== Arabidopsis thaliana REC2 – Protein REDUCED CHLOROPLAST COVERAGE 2 ==

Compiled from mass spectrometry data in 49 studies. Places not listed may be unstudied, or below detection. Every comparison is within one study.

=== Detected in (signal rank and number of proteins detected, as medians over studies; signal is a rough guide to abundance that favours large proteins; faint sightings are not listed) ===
embryo [rank 410 of 1900 (1 study)]
rosette [rank 480 of 2500 (5 studies, 200 to 1100)]
shoot [rank 790 of 4100 (4 studies, 600 to 2200)]
leaf epidermis (Arabidopsis thaliana with Fusarium graminearum) [rank 790 of 3600 (1 study)]
seedling [rank 1100 of 4300 (17 studies, middle half 910 to 1300)]
leaf epidermis [rank 1100 of 3700 (1 study)]
leaf [rank 890 of 2500 (11 studies, middle half 700 to 1100)]
whole plant [rank 1400 of 4600 (5 studies, 750 to 2000)]
seedling (Arabidopsis thaliana with Actinacidiphila bryophytorum) [rank 1200 of 2400 (1 study)]
seedling (Arabidopsis thaliana with Actinacidiphila cocklensis) [rank 1300 of 2400 (1 study)]
seed [rank 3800 of 7800 (1 study)]

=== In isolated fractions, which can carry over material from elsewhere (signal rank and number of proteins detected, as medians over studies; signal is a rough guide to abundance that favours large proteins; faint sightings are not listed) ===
leaf, membranes [rank 380 of 2600 (1 study)]
chloroplasts [rank 540 of 3700 (1 study)]

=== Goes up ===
combined high light and chilling stress (72 h) vs control conditions, in Col-0, in rosette leaves of Arabidopsis thaliana Col-0 plants: 2.1x (n=3)
8 h white light vs 0 h (etiolated), in whole seedlings of Arabidopsis thaliana Col-0 grown 3 days in the dark: 1.5x (n=3)
12 h white light vs 0 h (etiolated), in whole seedlings of Arabidopsis thaliana Col-0 grown 3 days in the dark: 1.8x (n=3)
24 h white light vs 0 h (etiolated), in whole seedlings of Arabidopsis thaliana Col-0 grown 3 days in the dark: 3.1x (n=3)
48 h white light vs 0 h (etiolated), in whole seedlings of Arabidopsis thaliana Col-0 grown 3 days in the dark: 3.6x (n=3); this study has 2 more such comparisons
light-grown vs dark-grown, in Arabidopsis thaliana cell suspension cultures: 2.1x (n=4)

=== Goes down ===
Cvi-0 vs Col-0, imbibed seeds, monosomal fraction, in seeds of Arabidopsis thaliana accession Cvi-0 vs seeds of Arabidopsis thaliana accession Col-0: 2.5x (n=3)
bpg2-2 mutant vs wild type, in 3-day-old Arabidopsis thaliana seedlings: 2.7x (n=3)
heterozygous uS10c deletion vs wild type, in 3-day-old Arabidopsis thaliana seedlings: 1.7x (n=3)
150 mM NaCl for 2 days vs untreated, in Col-0, in seedlings of Arabidopsis thaliana Col-0: 2.1x (n=3)
150 mM NaCl for 2 days vs untreated, in bes1-D, in seedlings of Arabidopsis thaliana bes1-D mutant: 3.5x (n=3)
var1-1 mutant vs wild type, under cold stress at 12 °C, in whole Arabidopsis thaliana plants: 16x (n=3)
carbon starvation vs control with carbon, in Arabidopsis thaliana Col-0 plants: 5.3x (n=4)
nitrogen starvation vs control with nitrogen, in Arabidopsis thaliana Col-0 plants: 6.7x (n=4)
carbon starvation vs control with carbon, in atg5 knockout, in Arabidopsis thaliana plants: 4.4x (n=4)
nitrogen starvation vs control with nitrogen, in atg5 knockout, in Arabidopsis thaliana plants: 5x (n=4); this study has 4 more such comparisons

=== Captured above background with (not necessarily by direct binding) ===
BIN2-YFP-TurboID vs YFP-YFP-TurboID proximity labeling, in transgenic Arabidopsis thaliana seedlings expressing TurboID fusions, grown 16 days on 14N or 15N medium: 4.7x (n=2)

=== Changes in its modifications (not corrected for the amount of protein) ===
K1214 ubiquitination (K-ε-GG) (F4JKH6): dexamethasone (10 µM, 6 h, VND7 induction) vs mock, in VND7-VP16-GR line, in 10-day-old Arabidopsis thaliana seedlings: 3.1x higher (n=4)
K1224 ubiquitination (K-ε-GG) (F4JKH6): dexamethasone (10 µM, 6 h, VND7 induction) vs mock, in VND7-VP16-GR line, in 10-day-old Arabidopsis thaliana seedlings: 2.7x higher (n=4)
K1554 ubiquitination (K-ε-GG) (F4JKH6): dexamethasone (10 µM, 6 h, VND7 induction) vs mock, in VND7-VP16-GR line, in 10-day-old Arabidopsis thaliana seedlings: 2.1x higher (n=4)
K1562 ubiquitination (K-ε-GG) (F4JKH6): dexamethasone (10 µM, 6 h, VND7 induction) vs mock, in VND7-VP16-GR line, in 10-day-old Arabidopsis thaliana seedlings: 2x higher (n=4)